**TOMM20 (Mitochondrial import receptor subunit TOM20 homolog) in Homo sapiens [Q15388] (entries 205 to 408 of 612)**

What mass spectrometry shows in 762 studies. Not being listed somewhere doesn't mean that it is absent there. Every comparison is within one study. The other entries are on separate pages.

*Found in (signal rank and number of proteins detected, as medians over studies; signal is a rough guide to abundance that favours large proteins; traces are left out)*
  ovarian tumor | rank 2100 of 7300 (3 studies, 1000 to 4200)
  A549 cells (Homo sapiens with Influenza A virus) | rank 2100 of 7100 (4 studies, 1400 to 3600)
  iPSC-derived cardiomyocytes | rank 1900 of 6100 (4 studies, 1100 to 2100)
  kidney organoids | rank 1500 of 3500 (1 study)
  MEG-01 cells | rank 2100 of 7300 (2 studies, 2000 to 2200)
  substantia nigra | rank 1800 of 5000 (2 studies, 1600 to 1900)
  astrocytes | rank 1900 of 5600 (1 study)
  LN-229 cells | rank 1300 of 2900 (1 study)
  epithelial cells | rank 1300 of 2900 (1 study)
  hepatic stellate cells | rank 2000 of 6400 (1 study)
  RKO cells | rank 2100 of 7000 (5 studies, 1600 to 4700)
  colon | rank 1700 of 4400 (4 studies, 1100 to 2300)
  glioma stem cells | rank 2100 of 7000 (3 studies, 1400 to 5900)
  cortical neurons | rank 1200 of 2200 (1 study)
  GAMG cells | rank 2300 of 7400 (1 study)
  MDA-MB-231 cells | rank 1900 of 5100 (19 studies, middle half 1100 to 2800)
  Ewing sarcoma xenograft tumors (Homo sapiens with Mus musculus) | rank 2000 of 5600 (1 study)
  hepatocyte spheroids | rank 1500 of 3200 (3 studies, 1200 to 2100)
  NCI-H2030 cells | rank 2000 of 5600 (2 studies, 1400 to 2600)
  prostate tumor orthograft (Homo sapiens with Mus musculus) | rank 1400 of 3000 (1 study)
  epidermis of skin equivalent | rank 1600 of 3700 (1 study)
  SF188 cells | rank 1400 of 2800 (1 study)
  sperm | rank 1800 of 4500 (4 studies, 1200 to 3900)
  Hs 578T cells | rank 2000 of 5800 (1 study)
  THP-1 cells (Homo sapiens with Mycobacterium marinum) | rank 1500 of 3100 (1 study)
  induced pluripotent stem cells | rank 2300 of 7700 (13 studies, middle half 1000 to 2900)
  SH-SY5Y cells | rank 2400 of 8000 (10 studies, middle half 1000 to 4100)
  BT-474 cells | rank 2400 of 7700 (2 studies, 1100 to 3700)
  bronchial epithelial cells | rank 1800 of 4600 (2 studies, 1000 to 2600)
  iPSC-derived macrophages | rank 2300 of 7200 (2 studies, 1800 to 2800)
  WM-266-4 cells | rank 1300 of 2500 (1 study)
  OECM-1 cells | rank 2200 of 6700 (1 study)
  HUVEC | rank 2200 of 6500 (5 studies, 1900 to 5100)
  umbilical vein endothelial cells | rank 1800 of 4100 (4 studies, 1100 to 3300)
  DLD-1 cells | rank 2100 of 5600 (6 studies, 970 to 2300)
  A549 cells | rank 2300 of 6700 (20 studies, middle half 1400 to 2900)
  DAOY cells | rank 2300 of 7000 (1 study)
  C3A cells | rank 1600 of 3400 (1 study)
  MCF7 cells | rank 2200 of 6100 (14 studies, middle half 1700 to 3000)
  cerebellum | rank 1700 of 3700 (2 studies, 1000 to 2400)
  OVCAR-8 cells | rank 2200 of 6000 (1 study)
  oral squamous cell carcinoma | rank 1900 of 4600 (1 study)
  gastric cancer cell lines | rank 2400 of 7500 (1 study)
  skeletal muscle fibers | rank 1300 of 2200 (1 study)
  MM.1S cells | rank 2100 of 5600 (8 studies, middle half 1700 to 2500)
  enteroids | rank 2300 of 6300 (1 study)
  MDA-MB-468 cells | rank 2200 of 6200 (4 studies, 2200 to 3600)
  heart | rank 1900 of 4300 (2 studies, 1700 to 2000)
  RT-112 cells | rank 1500 of 2600 (1 study)
  Caco-2 cells (Homo sapiens with Severe acute respiratory syndrome coronavirus 2) | rank 2000 of 5100 (4 studies, 1500 to 3300)
  KYSE-270 cells | rank 2600 of 8300 (1 study)
  high-grade glioma | rank 2000 of 4600 (1 study)
  HaCaT cells | rank 2200 of 5800 (5 studies, 1000 to 2400)
  SK-N-BE(2) cells (Homo sapiens with Human alphaherpesvirus 3) | rank 2200 of 5600 (1 study)
  myocardium | rank 2200 of 6000 (1 study)
  right atrium | rank 2100 of 5200 (2 studies, 1200 to 3000)
  jejunal mucosa | rank 2300 of 6400 (1 study)
  SK-N-BE(2) cells | rank 2400 of 6600 (2 studies, 1900 to 2800)
  SK-N-SH cells (Homo sapiens with Japanese encephalitis virus) | rank 1700 of 3200 (1 study)
  A375R cells | rank 2200 of 5600 (1 study)
  BT-20 cells | rank 2300 of 6000 (2 studies, 2200 to 2300)
  SK-N-SH cells | rank 1700 of 3300 (1 study)
  liver sinusoidal endothelial cells | rank 2500 of 6800 (1 study)
  SKOV3-IP1 cells | rank 2400 of 6300 (1 study)
  HEK293T cells (Homo sapiens with Severe acute respiratory syndrome coronavirus 2) | rank 2200 of 5200 (1 study)
  colon mucosa | rank 1800 of 3700 (2 studies, 1800 to 1900)
  BEAS-2B cells | rank 2200 of 5200 (2 studies, 430 to 3900)
  HPAC cells | rank 1500 of 2400 (1 study)
  SK-N-SH cells (Homo sapiens with West Nile virus) | rank 1700 of 3200 (1 study)
  glioblastoma cells | rank 2200 of 5400 (4 studies, 800 to 5300)
  RH36 cells | rank 2000 of 4300 (1 study)
  NB1 cells | rank 2800 of 8300 (2 studies, 1500 to 4100)
  PSN1 cells | rank 2900 of 8900 (1 study)
  melanoma | rank 2400 of 6100 (2 studies, 960 to 3800)
  head and neck squamous cell carcinoma tumor | rank 3000 of 9200 (1 study)
  lung | rank 2900 of 8800 (3 studies, 2000 to 3800)
  hippocampal graft (Homo sapiens with Mus musculus) | rank 2700 of 7600 (1 study)
  WPMY-1 cells | rank 1700 of 3100 (1 study)
  HT-1080 cells | rank 2200 of 5000 (5 studies, 760 to 3100)
  TIG-3 cells | rank 2500 of 6700 (1 study)
  skin fibroblasts | rank 2300 of 5700 (3 studies, 1000 to 2700)
  fibroblastic foci | rank 1600 of 2700 (1 study)
  pancreatic cancer cells | rank 2500 of 6300 (3 studies, 1000 to 4800)
  SK-MEL-28 cells | rank 2600 of 7000 (2 studies, 1500 to 3800)
  HSMM-C3 cells | rank 2000 of 4100 (1 study)
  MelJuso cells | rank 1900 of 3400 (1 study)
  olfactory bulb | rank 1800 of 3300 (1 study)
  liver | rank 2300 of 5300 (9 studies, middle half 1700 to 2800)
  MUTZ-3 cells | rank 2100 of 4200 (1 study)
  medulloblastoma | rank 2700 of 7200 (1 study)
  brain organoids (Homo sapiens with Oropouche virus) | rank 2300 of 5200 (1 study)
  pancreatic neuroendocrine neoplasm | rank 2700 of 7000 (1 study)
  endothelial colony forming cells | rank 2900 of 8300 (1 study)
  T24 cells | rank 2400 of 5700 (3 studies, 1400 to 3000)
  K029A cells | rank 2600 of 6300 (1 study)
  peripheral blood leukocytes | rank 2100 of 4100 (1 study)
  granulosa cells | rank 1700 of 2700 (1 study)
  CD34+ bone marrow cells | rank 2100 of 4100 (1 study)
  Ramos cells | rank 2700 of 6600 (3 studies, 1700 to 4400)
  stem cell-derived cerebral organoids | rank 2500 of 5600 (1 study)
  thyroid gland | rank 2100 of 4000 (1 study)
  PL45 cells | rank 1600 of 2500 (1 study)
  H4 cells | rank 2400 of 5100 (1 study)
  bronchoalveolar lavage fluid | rank 2200 of 4600 (1 study)
  colorectal tumor | rank 3000 of 8000 (2 studies, 1700 to 4300)
  KM12SM cells | rank 2700 of 6700 (1 study)
  induced neurons | rank 3000 of 7600 (3 studies, 1600 to 3200)
  bladder cancer cell lines | rank 2400 of 4900 (1 study)
  KM12C cells | rank 2800 of 6800 (1 study)
  hepatocytes | rank 2200 of 4100 (7 studies, 1400 to 2600)
  circulating osteoprogenitor cells | rank 1800 of 2900 (1 study)
  dermal fibroblasts | rank 2600 of 5900 (3 studies, 1400 to 4800)
  meninges | rank 1900 of 3100 (1 study)
  DU145 cells | rank 2700 of 6000 (1 study)
  U251 cells | rank 2600 of 5400 (3 studies, 1300 to 3400)
  dorsolateral prefrontal cortex | rank 1900 of 2800 (1 study)
  AGS cells | rank 2500 of 5300 (3 studies, 1400 to 3200)
  HaCaT cells (Homo sapiens with Human alphaherpesvirus 1) | rank 2700 of 5800 (1 study)
  HMy2.C1R cells | rank 3100 of 7700 (1 study)
  A549 cells (Homo sapiens with Influenza B virus) | rank 2600 of 5300 (1 study)
  JeKo-1 cells | rank 2600 of 5500 (1 study)
  coronary artery endothelial cells | rank 2400 of 4800 (2 studies, 1700 to 3200)
  exocrine pancreas | rank 2700 of 5800 (2 studies, 2100 to 3300)
  heart left ventricle | rank 2900 of 6800 (2 studies, 2400 to 3500)
  prostate cancer cells | rank 3300 of 8400 (2 studies, 3100 to 3500)
  COR-L24 cells | rank 3300 of 8500 (1 study)
  HK-2 cells (Homo sapiens with Severe acute respiratory syndrome coronavirus 2) | rank 2400 of 4300 (1 study)
  iPSC-derived astrocytes (Homo sapiens with JC polyomavirus) | rank 3100 of 7600 (1 study)
  TEX cells | rank 3000 of 6800 (1 study)
  N/TERT keratinocytes | rank 2500 of 4700 (1 study)
  monocyte-derived macrophages | rank 2800 of 5700 (4 studies, 370 to 3200)
  primary hepatocytes | rank 2700 of 5400 (2 studies)
  urinary bladder | rank 2500 of 4600 (1 study)
  DKFZ-BT40 cells | rank 2800 of 5600 (1 study)
  2102Ep cells | rank 2100 of 3200 (1 study)
  iPSC-derived neuronal cells | rank 3200 of 7600 (1 study)
  AsPC-1 cells | rank 2700 of 5300 (2 studies, 2200 to 3200)
  KBM-7 cells | rank 3200 of 7500 (1 study)
  sensorimotor cortex | rank 2100 of 3200 (1 study)
  bone marrow mesenchymal stromal cells | rank 2600 of 4800 (2 studies, 2500 to 2700)
  bone marrow plasma cells | rank 2900 of 5900 (1 study)
  vertebra | rank 2800 of 5700 (1 study)
  HBEC3-KT cells | rank 2600 of 4600 (1 study)
  hTERT RPE-1 cells | rank 2400 of 3800 (1 study)
  NT2-D1 cells | rank 2600 of 4800 (1 study)
  H9 embryonic stem cells | rank 2600 of 4600 (1 study)
  T-ALL cells | rank 3300 of 7500 (1 study)
  DKFZ-BT66 cells | rank 2900 of 5700 (1 study)
  acute myeloid leukemia cells | rank 2500 of 4300 (1 study)
  hESC-derived organoids | rank 3300 of 7200 (1 study)
  breast | rank 3200 of 6600 (2 studies, 3100 to 3300)
  SW1463 cells | rank 3600 of 8600 (1 study)
  frontal cortex | rank 2900 of 5500 (2 studies, 2500 to 3300)
  OKF6/TERT1 cells | rank 2600 of 4100 (1 study)
  ovarian carcinoma | rank 2600 of 4400 (1 study)
  C-28/I2 cells | rank 2500 of 3800 (1 study)
  AML blasts | rank 2800 of 5000 (1 study)
  stem cell-derived cardiomyocyte aggregates | rank 2500 of 4000 (1 study)
  synovial fibroblasts | rank 3100 of 6000 (1 study)
  pelvis | rank 3000 of 5400 (1 study)
  bronchial epithelial cells (Homo sapiens with Severe acute respiratory syndrome coronavirus 2) | rank 2900 of 5400 (1 study)
  HFF-1 cells | rank 2900 of 5400 (3 studies, 1900 to 3600)
  carotid atherosclerotic plaque | rank 2700 of 4400 (1 study)
  SUM159PT cells | rank 3000 of 5600 (4 studies, 1000 to 4100)
  KMS-34 cells | rank 2800 of 4700 (1 study)
  iPSC-derived microglia | rank 3300 of 6700 (2 studies, 3100 to 3600)
  SNU-C5 cells (Homo sapiens with Escherichia coli) | rank 3900 of 9100 (1 study)
  KM12 cells | rank 3300 of 6700 (1 study)
  LM3 cells | rank 3000 of 5300 (1 study)
  EGI-1 cells | rank 3100 of 5800 (1 study)
  pancreatic stellate cells | rank 2700 of 4200 (1 study)
  SNU-C5 cells | rank 3700 of 8000 (1 study)
  Huh7 cells (Homo sapiens with MERS coronavirus) | rank 3400 of 6900 (1 study)
  skull bone marrow | rank 2700 of 4300 (1 study)
  1BR3-hTERT cells | rank 3500 of 7400 (1 study)
  CD34+ hematopoietic stem/progenitor cells | rank 3400 of 7000 (1 study)
  Huh7 cells (Homo sapiens with SARS coronavirus) | rank 3300 of 6500 (1 study)
  SK-N-SH cells (Homo sapiens with Severe acute respiratory syndrome coronavirus 2) | rank 2800 of 4600 (1 study)
  kidney tubules | rank 2900 of 5000 (1 study)
  Ewing sarcoma cells | rank 3500 of 7300 (1 study)
  MOLT-4 cells | rank 3200 of 6100 (1 study)
  vertebra bone marrow | rank 3100 of 5400 (1 study)
  foreskin fibroblasts | rank 4000 of 9000 (1 study)
  bronchial epithelial cells (Homo sapiens with Severe acute respiratory syndrome-related coronavirus) | rank 3100 of 5400 (1 study)
  fibroblasts (Homo sapiens with human cytomegalovirus) | rank 3500 of 6600 (1 study)
  brain | rank 3200 of 5700 (2 studies, 2400 to 4000)
  ARPE-19 cells | rank 3500 of 6600 (2 studies, 1600 to 5400)
  CD8+ CAR-T cells | rank 3400 of 6400 (1 study)
  SaOS-2 cells | rank 3200 of 5400 (2 studies, 1800 to 4500)
  mesenchymal stem cells | rank 3400 of 6300 (1 study)
  iPSC-derived astrocytes | rank 3600 of 6800 (4 studies, 1000 to 3700)
  HepAD38 cells | rank 2900 of 4400 (1 study)
  Ishikawa cells | rank 3200 of 5400 (2 studies, 2400 to 3900)
  bone marrow mesenchymal stem cells | rank 2800 of 4000 (3 studies, 1000 to 4700)
  A673 cells | rank 3400 of 5900 (2 studies, 3200 to 3700)
  A549 cells (Homo sapiens with Human adenovirus C serotype 5) | rank 3400 of 5600 (1 study)
  luminal progenitor cells | rank 3400 of 5800 (1 study)
  gingival fibroblasts (Homo sapiens with Human alphaherpesvirus 1) | rank 3200 of 5200 (1 study)
  peripheral blood mononuclear cells | rank 3500 of 6100 (2 studies, 3500 to 3600)
  kidney cortex | rank 3600 of 6200 (1 study)
  SNU-423 cells | rank 3700 of 6600 (1 study)
  AML cells | rank 3600 of 6000 (1 study)
  cancer cell lines | rank 3800 of 6600 (1 study)
  A-498 cells | rank 4000 of 7400 (1 study)